# Colon lysophospholipids in co-housed Pla2g10 knockout and wild-type mice on a low-fat diet

Female Pla2g10 knockout and wild-type mice were housed together and fed a low-fat diet for 24 weeks. Their colons were profiled with a targeted LC-MS/MS panel of free fatty acids and lysophospholipids. Pla2g10 encodes sPLA2-X, a colonic epithelial phospholipase that hydrolyses membrane phospholipids to free fatty acids and lysophospholipids.

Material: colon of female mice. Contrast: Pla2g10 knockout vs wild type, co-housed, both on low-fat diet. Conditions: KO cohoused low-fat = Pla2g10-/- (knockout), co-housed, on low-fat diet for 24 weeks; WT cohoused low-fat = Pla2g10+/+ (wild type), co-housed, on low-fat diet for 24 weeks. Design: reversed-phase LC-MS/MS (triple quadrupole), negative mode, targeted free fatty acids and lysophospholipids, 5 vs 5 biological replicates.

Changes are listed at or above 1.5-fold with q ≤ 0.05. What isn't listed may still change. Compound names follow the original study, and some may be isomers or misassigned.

Of 38 compounds tested, none was higher and 1 lower in “KO cohoused low-fat” than in “WT cohoused low-fat”.

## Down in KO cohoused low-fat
LPS 18:0: 2.3x, 5/5 agree, q=0.03.

LPS 18:0 is lower in knockout colon, by about 2.3-fold. With five mice per group, smaller differences may go undetected.